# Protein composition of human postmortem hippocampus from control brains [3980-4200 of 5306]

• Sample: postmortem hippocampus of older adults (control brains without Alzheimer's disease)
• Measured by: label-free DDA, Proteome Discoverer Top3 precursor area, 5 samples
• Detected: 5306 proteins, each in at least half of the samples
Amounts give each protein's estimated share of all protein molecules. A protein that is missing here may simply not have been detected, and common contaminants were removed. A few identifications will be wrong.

| gene | protein name | abundance (ppm) | seen in |
| --- | --- | --- | --- |
| UVRAG | UV radiation resistance-associated gene protein | 9 | 5/5 |
| MFSD6 | Major facilitator superfamily domain-containing protein 6 | 9 | 5/5 |
| DENND4B | DENN domain-containing protein 4B | 9 | 5/5 |
| AP3B1 | AP-3 complex subunit beta-1 | 8.9 | 5/5 |
| GJB1 | Gap junction beta-1 protein | 8.9 | 4/5 |
| ZFAND2B | AN1-type zinc finger protein 2B | 8.9 | 5/5 |
| ACHE | Acetylcholinesterase | 8.9 | 5/5 |
| GIGYF1 | GRB10-interacting GYF protein 1 | 8.9 | 5/5 |
| PUM1 | Pumilio homolog 1 | 8.9 | 5/5 |
| ZFPL1 | Zinc finger protein-like 1 | 8.9 | 5/5 |
| CPSF7 | Cleavage and polyadenylation specificity factor subunit 7 | 8.9 | 5/5 |
| PIGT | GPI-anchor transamidase component PIGT | 8.9 | 5/5 |
| SAE1 | SUMO-activating enzyme subunit 1 | 8.9 | 5/5 |
| ALG1 | Chitobiosyldiphosphodolichol beta-mannosyltransferase | 8.8 | 5/5 |
| PTPN2 | Tyrosine-protein phosphatase non-receptor type 2 | 8.8 | 5/5 |
| EI24 | Etoposide-induced protein 2.4 homolog | 8.8 | 5/5 |
| MPP7 | MAGUK p55 subfamily member 7 | 8.8 | 5/5 |
| TRUB1 | Pseudouridylate synthase TRUB1 | 8.8 | 5/5 |
| MKRN2 | E3 ubiquitin-protein ligase makorin-2 | 8.8 | 5/5 |
| MYRIP | Rab effector MyRIP | 8.7 | 5/5 |
| TTC9 | Tetratricopeptide repeat protein 9A | 8.7 | 5/5 |
| NOPCHAP1 | NOP protein chaperone 1 | 8.7 | 5/5 |
| ANKRD24 | Ankyrin repeat domain-containing protein 24 | 8.7 | 4/5 |
| KCNB1 | Potassium voltage-gated channel subfamily B member 1 | 8.7 | 5/5 |
| TAMM41 | Phosphatidate cytidylyltransferase, mitochondrial | 8.7 | 5/5 |
| PTBP2 | Polypyrimidine tract-binding protein 2 | 8.7 | 5/5 |
| POLR2H | DNA-directed RNA polymerases I, II, and III subunit RPABC3 | 8.7 | 5/5 |
| NCOA5 | Nuclear receptor coactivator 5 | 8.7 | 5/5 |
| AGO2 | Protein argonaute-2 | 8.7 | 5/5 |
| PLXNB3 | Plexin-B3 | 8.6 | 5/5 |
| FNBP1L | Formin-binding protein 1-like | 8.6 | 5/5 |
| RAB3B | Ras-related protein Rab-3B | 8.6 | 3/5 |
| TENM1 | Teneurin-1 | 8.6 | 5/5 |
| SLC6A1 | Sodium- and chloride-dependent GABA transporter 1 | 8.6 | 5/5 |
| VSTM2L | V-set and transmembrane domain-containing protein 2-like protein | 8.6 | 5/5 |
| PGAP1 | GPI inositol-deacylase | 8.6 | 5/5 |
| TMEM192 | Transmembrane protein 192 | 8.6 | 5/5 |
| NUDT10 | Diphosphoinositol polyphosphate phosphohydrolase 3-alpha | 8.6 | 5/5 |
| ZYG11B | Protein zyg-11 homolog B | 8.5 | 5/5 |
| DCAF7 | DDB1- and CUL4-associated factor 7 | 8.5 | 5/5 |
| TMEM178B | Transmembrane protein 178B | 8.5 | 5/5 |
| NEU3 | Sialidase-3 | 8.5 | 5/5 |
| PALS1 | Protein PALS1 | 8.5 | 5/5 |
| RBP7 | Retinoid-binding protein 7 | 8.5 | 4/5 |
| CACNB2 | Voltage-dependent L-type calcium channel subunit beta-2 | 8.5 | 5/5 |
| OSBP2 | Oxysterol-binding protein 2 | 8.5 | 5/5 |
| MRPS25 | Small ribosomal subunit protein mS25 | 8.5 | 5/5 |
| SCLY | Selenocysteine lyase | 8.4 | 5/5 |
| TBC1D7 | TBC1 domain family member 7 | 8.4 | 5/5 |
| CRABP1 | Cellular retinoic acid-binding protein 1 | 8.4 | 5/5 |
| PLEKHA2 | Pleckstrin homology domain-containing family A member 2 | 8.4 | 5/5 |
| ERBIN | Erbin | 8.4 | 5/5 |
| MAN2A2 | Alpha-mannosidase 2x | 8.4 | 5/5 |
| USP19 | Ubiquitin carboxyl-terminal hydrolase 19 | 8.4 | 5/5 |
| GRIP1 | Glutamate receptor-interacting protein 1 | 8.3 | 5/5 |
| GPR89B | Golgi pH regulator B | 8.3 | 5/5 |
| LRFN2 | Leucine-rich repeat and fibronectin type-III domain-containing protein 2 | 8.3 | 5/5 |
| ALG2 | Alpha-1,3/1,6-mannosyltransferase ALG2 | 8.3 | 5/5 |
| PAPSS1 | Bifunctional 3'-phosphoadenosine 5'-phosphosulfate synthase 1 | 8.3 | 5/5 |
| APC2 | Adenomatous polyposis coli protein 2 | 8.3 | 5/5 |
| KCNN3 | Small conductance calcium-activated potassium channel protein 3 | 8.3 | 5/5 |
| RUFY1 | RUN and FYVE domain-containing protein 1 | 8.3 | 5/5 |
| SAA4 | Serum amyloid A-4 protein | 8.2 | 5/5 |
| CYB5R2 | NADH-cytochrome b5 reductase 2 | 8.2 | 5/5 |
| IGSF11 | Immunoglobulin superfamily member 11 | 8.2 | 5/5 |
| DHX29 | ATP-dependent RNA helicase DHX29 | 8.2 | 5/5 |
| ATG101 | Autophagy-related protein 101 | 8.2 | 5/5 |
| DAB1 | Disabled homolog 1 | 8.2 | 5/5 |
| UBQLN4 | Ubiquilin-4 | 8.2 | 5/5 |
| ZYX | Zyxin | 8.2 | 5/5 |
| NF2 | Merlin | 8.2 | 5/5 |
| GOLGA7 | Golgin subfamily A member 7 | 8.2 | 5/5 |
| POLDIP3 | Polymerase delta-interacting protein 3 | 8.1 | 5/5 |
| CPVL | Probable serine carboxypeptidase CPVL | 8.1 | 5/5 |
| CHTOP | Chromatin target of PRMT1 protein | 8.1 | 5/5 |
| SORCS2 | VPS10 domain-containing receptor SorCS2 | 8.1 | 5/5 |
| RELL1 | RELT-like protein 1 | 8.1 | 5/5 |
| FBLN2 | Fibulin-2 | 8.1 | 5/5 |
| CYBB | NADPH oxidase 2 | 8.1 | 5/5 |
| DAP3 | Small ribosomal subunit protein mS29 | 8.1 | 5/5 |
| FMNL1 | Formin-like protein 1 | 8.1 | 5/5 |
| MOCS2 | Molybdopterin synthase catalytic subunit | 8.1 | 5/5 |
| STS | Steryl-sulfatase | 8 | 4/5 |
| RINT1 | RAD50-interacting protein 1 | 8 | 5/5 |
| PPP6R3 | Serine/threonine-protein phosphatase 6 regulatory subunit 3 | 8 | 5/5 |
| ORM2 | Alpha-1-acid glycoprotein 2 | 8 | 4/5 |
| DCPS | m7GpppX diphosphatase | 8 | 5/5 |
| PRKG1 | cGMP-dependent protein kinase 1 | 8 | 5/5 |
| REXO2 | Oligoribonuclease, mitochondrial | 8 | 5/5 |
| KCNJ4 | Inward rectifier potassium channel 4 | 8 | 5/5 |
| AP3S2 | AP-3 complex subunit sigma-2 | 8 | 5/5 |
| SHOC2 | Leucine-rich repeat protein SHOC-2 | 8 | 5/5 |
| PEX5 | Peroxisomal targeting signal 1 receptor | 8 | 5/5 |
| ZDHHC20 | Palmitoyltransferase ZDHHC20 | 8 | 5/5 |
| DAB2IP | Disabled homolog 2-interacting protein | 8 | 5/5 |
| COMMD4 | COMM domain-containing protein 4 | 7.9 | 4/5 |
| ECE1 | Endothelin-converting enzyme 1 | 7.9 | 5/5 |
| TRIR | Telomerase RNA component interacting RNase | 7.9 | 5/5 |
| UNC119 | Protein unc-119 homolog A | 7.9 | 5/5 |
| ANO3 | Anoctamin-3 | 7.9 | 5/5 |
| OAS2 | 2'-5'-oligoadenylate synthase 2 | 7.9 | 4/5 |
| MRPL41 | Large ribosomal subunit protein mL41 | 7.9 | 5/5 |
| ATP13A2 | Polyamine-transporting ATPase 13A2 | 7.9 | 5/5 |
| PHKA1 | Phosphorylase b kinase regulatory subunit alpha, skeletal muscle isoform | 7.9 | 5/5 |
| SPCS3 | Signal peptidase complex subunit 3 | 7.8 | 4/5 |
| HCFC1 | Host cell factor 1 | 7.8 | 5/5 |
| OSBPL9 | Oxysterol-binding protein-related protein 9 | 7.8 | 5/5 |
| THBS4 | Thrombospondin-4 | 7.8 | 5/5 |
| EPHA7 | Ephrin type-A receptor 7 | 7.8 | 5/5 |
| PPIP5K1 | Inositol hexakisphosphate and diphosphoinositol-pentakisphosphate kinase 1 | 7.8 | 5/5 |
| PPP2R5A | Serine/threonine-protein phosphatase 2A 56 kDa regulatory subunit alpha isoform | 7.8 | 5/5 |
| TEX264 | Testis-expressed protein 264 | 7.8 | 5/5 |
| UNC5A | Netrin receptor UNC5A | 7.8 | 5/5 |
| PEX14 | Peroxisomal membrane protein PEX14 | 7.8 | 5/5 |
| PPP1R12B | Protein phosphatase 1 regulatory subunit 12B | 7.8 | 5/5 |
| ARFIP1 | Arfaptin-1 | 7.7 | 5/5 |
| MTFP1 | Mitochondrial fission process protein 1 | 7.7 | 5/5 |
| DTNB | Dystrobrevin beta | 7.7 | 5/5 |
| CPD | Carboxypeptidase D | 7.7 | 5/5 |
| HYCC1 | Hyccin | 7.7 | 5/5 |
| PKN1 | Serine/threonine-protein kinase N1 | 7.7 | 5/5 |
| DDX46 | Probable ATP-dependent RNA helicase DDX46 | 7.7 | 5/5 |
| ENTPD6 | Ectonucleoside triphosphate diphosphohydrolase 6 | 7.7 | 5/5 |
| RNPS1 | RNA-binding protein with serine-rich domain 1 | 7.7 | 5/5 |
| MAGT1 | Dolichyl-diphosphooligosaccharide--protein glycosyltransferase subunit MAGT1 | 7.7 | 5/5 |
| ADCK1 | AarF domain-containing protein kinase 1 | 7.7 | 5/5 |
| SPOCK2 | Testican-2 | 7.7 | 4/5 |
| KLHDC3 | Kelch domain-containing protein 3 | 7.7 | 5/5 |
| NDUFAF1 | Complex I intermediate-associated protein 30, mitochondrial | 7.7 | 5/5 |
| PDK1 | [Pyruvate dehydrogenase (acetyl-transferring)] kinase isozyme 1, mitochondrial | 7.7 | 5/5 |
| TMUB1 | Transmembrane and ubiquitin-like domain-containing protein 1 | 7.7 | 4/5 |
| GABRA3 | Gamma-aminobutyric acid receptor subunit alpha-3 | 7.7 | 5/5 |
| PRPS2 | Ribose-phosphate pyrophosphokinase 2 | 7.7 | 5/5 |
| ASPHD1 | Aspartate beta-hydroxylase domain-containing protein 1 | 7.7 | 5/5 |
| IGKV2-30 | Immunoglobulin kappa variable 2-30 | 7.6 | 5/5 |
| PCBP3 | Poly(rC)-binding protein 3 | 7.6 | 5/5 |
| WASHC2A | WASH complex subunit 2A | 7.6 | 5/5 |
| TMED1 | Transmembrane emp24 domain-containing protein 1 | 7.6 | 5/5 |
| TBL2 | Transducin beta-like protein 2 | 7.6 | 5/5 |
| ARPC3 | Actin-related protein 2/3 complex subunit 3 | 7.6 | 5/5 |
| MRPL22 | Large ribosomal subunit protein uL22m | 7.6 | 5/5 |
| BECN1 | Beclin-1 | 7.6 | 5/5 |
| NDUFAF8 | NADH dehydrogenase [ubiquinone] 1 alpha subcomplex assembly factor 8 | 7.6 | 5/5 |
| RECQL | ATP-dependent DNA helicase Q1 | 7.6 | 5/5 |
| ADI1 | Acireductone dioxygenase | 7.5 | 5/5 |
| EMC10 | ER membrane protein complex subunit 10 | 7.5 | 5/5 |
| LAMC3 | Laminin subunit gamma-3 | 7.5 | 5/5 |
| RCAN2 | Calcipressin-2 | 7.5 | 4/5 |
| COL12A1 | Collagen alpha-1(XII) chain | 7.5 | 5/5 |
| KCNJ9 | G protein-activated inward rectifier potassium channel 3 | 7.5 | 5/5 |
| RAB39A | Ras-related protein Rab-39A | 7.5 | 5/5 |
| AMBP | Protein AMBP | 7.5 | 5/5 |
| PIK3CA | Phosphatidylinositol 4,5-bisphosphate 3-kinase catalytic subunit alpha isoform | 7.4 | 5/5 |
| PLEKHM2 | Pleckstrin homology domain-containing family M member 2 | 7.4 | 5/5 |
| COG1 | Conserved oligomeric Golgi complex subunit 1 | 7.4 | 5/5 |
| CNTN5 | Contactin-5 | 7.4 | 5/5 |
| TMEM63A | Mechanosensitive cation channel TMEM63A | 7.4 | 5/5 |
| NUP35 | Nucleoporin NUP35 | 7.4 | 5/5 |
| FBXW11 | F-box/WD repeat-containing protein 11 | 7.4 | 5/5 |
| CDH18 | Cadherin-18 | 7.4 | 5/5 |
| GSPT1 | Eukaryotic peptide chain release factor GTP-binding subunit ERF3A | 7.4 | 5/5 |
| CLEC2L | C-type lectin domain family 2 member L | 7.4 | 5/5 |
| JUP | Junction plakoglobin | 7.4 | 5/5 |
| HDDC3 | Guanosine-3',5'-bis(diphosphate) 3'-pyrophosphohydrolase MESH1 | 7.4 | 5/5 |
| TSC22D3 | TSC22 domain family protein 3 | 7.3 | 5/5 |
| LMF2 | Lipase maturation factor 2 | 7.3 | 5/5 |
| PEAK1 | Inactive tyrosine-protein kinase PEAK1 | 7.3 | 5/5 |
| CBX5 | Chromobox protein homolog 5 | 7.3 | 5/5 |
| AGO3 | Protein argonaute-3 | 7.3 | 5/5 |
| BCAR1 | Breast cancer anti-estrogen resistance protein 1 | 7.3 | 5/5 |
| RIPOR1 | Rho family-interacting cell polarization regulator 1 | 7.3 | 5/5 |
| NDRG4 | Protein NDRG4 | 7.3 | 4/5 |
| EIF4E | Eukaryotic translation initiation factor 4E | 7.2 | 5/5 |
| DENND10P1 | Putative DENN domain-containing protein 10 B | 7.2 | 5/5 |
| CACNA1C | Voltage-dependent L-type calcium channel subunit alpha-1C | 7.2 | 5/5 |
| RPA2 | Replication protein A 32 kDa subunit | 7.2 | 5/5 |
| EPS8 | Epidermal growth factor receptor kinase substrate 8 | 7.2 | 5/5 |
| NASP | Nuclear autoantigenic sperm protein | 7.2 | 5/5 |
| GFM2 | Ribosome-releasing factor 2, mitochondrial | 7.2 | 5/5 |
| SREK1 | Splicing regulatory glutamine/lysine-rich protein 1 | 7.2 | 5/5 |
| PDHA2 | Pyruvate dehydrogenase E1 component subunit alpha, testis-specific form, mitochondrial | 7.2 | 5/5 |
| PSMG2 | Proteasome assembly chaperone 2 | 7.2 | 5/5 |
| USP12 | Ubiquitin carboxyl-terminal hydrolase 12 | 7.2 | 5/5 |
| SEC61A2 | Protein transport protein Sec61 subunit alpha isoform 2 | 7.2 | 5/5 |
| PLBD2 | Putative phospholipase B-like 2 | 7.2 | 4/5 |
| KIF3C | Kinesin-like protein KIF3C | 7.2 | 5/5 |
| LGALS9 | Galectin-9 | 7.2 | 5/5 |
| MAGED4 | Melanoma-associated antigen D4 | 7.1 | 5/5 |
| SH3BP5L | SH3 domain-binding protein 5-like | 7.1 | 5/5 |
| PSME4 | Proteasome activator complex subunit 4 | 7.1 | 5/5 |
| ALKBH5 | RNA demethylase ALKBH5 | 7.1 | 5/5 |
| LACTB2 | Endoribonuclease LACTB2 | 7.1 | 5/5 |
| GRIK5 | Glutamate receptor ionotropic, kainate 5 | 7.1 | 5/5 |
| HSCB | Iron-sulfur cluster co-chaperone protein HscB | 7.1 | 5/5 |
| U2SURP | U2 snRNP-associated SURP motif-containing protein | 7.1 | 5/5 |
| DERA | Deoxyribose-phosphate aldolase | 7.1 | 5/5 |
| DDHD1 | Phospholipase DDHD1 | 7.1 | 5/5 |
| ADCY3 | Adenylate cyclase type 3 | 7.1 | 5/5 |
| AAMP | Angio-associated migratory cell protein | 7.1 | 5/5 |
| AGPS | Alkyldihydroxyacetonephosphate synthase, peroxisomal | 7.1 | 5/5 |
| TIMM23B | Mitochondrial import inner membrane translocase subunit Tim23B | 7.1 | 5/5 |
| ABCA8 | ABC-type organic anion transporter ABCA8 | 7 | 5/5 |
| NHSL2 | NHS-like protein 2 | 7 | 5/5 |
| MEMO1 | Protein MEMO1 | 7 | 5/5 |
| UBE2R2 | Ubiquitin-conjugating enzyme E2 R2 | 7 | 5/5 |
| RNF126 | E3 ubiquitin-protein ligase RNF126 | 7 | 5/5 |
| EMC4 | ER membrane protein complex subunit 4 | 7 | 5/5 |
| GARNL3 | GTPase-activating Rap/Ran-GAP domain-like protein 3 | 7 | 5/5 |
| MBLAC1 | Metallo-beta-lactamase domain-containing protein 1 | 7 | 5/5 |
| PQBP1 | Polyglutamine-binding protein 1 | 7 | 5/5 |
| AP1S2 | AP-1 complex subunit sigma-2 | 7 | 5/5 |
| LPP | Lipoma-preferred partner | 7 | 5/5 |
| TRIM25 | E3 ubiquitin/ISG15 ligase TRIM25 | 7 | 5/5 |
| SEMA4A | Semaphorin-4A | 6.9 | 5/5 |
| PDZD4 | PDZ domain-containing protein 4 | 6.9 | 5/5 |
| RTN4R | Reticulon-4 receptor | 6.9 | 5/5 |
| PCDHGC3 | Protocadherin gamma-C3 | 6.9 | 5/5 |
| ISCU | Iron-sulfur cluster assembly enzyme ISCU | 6.9 | 5/5 |
| NDUFA5 | NADH dehydrogenase [ubiquinone] 1 alpha subcomplex subunit 5 | 6.9 | 5/5 |
| DHRS1 | Dehydrogenase/reductase SDR family member 1 | 6.9 | 4/5 |
| PARL | Presenilin-associated rhomboid-like protein, mitochondrial | 6.9 | 5/5 |